Title: SPMIP8 – Sperm microtubule inner protein 8 in Homo sapiens [Q6URK8]

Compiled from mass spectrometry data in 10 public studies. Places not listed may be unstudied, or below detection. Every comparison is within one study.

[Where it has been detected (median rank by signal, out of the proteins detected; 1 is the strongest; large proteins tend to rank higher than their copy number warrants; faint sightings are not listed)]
sperm	#410 of 2600 (9 studies, middle half 290 to 480)
semen	#810 of 1800 (1 study)

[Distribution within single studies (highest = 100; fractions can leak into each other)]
fractions of blood plasma: depleted of abundant proteins 100, whole 91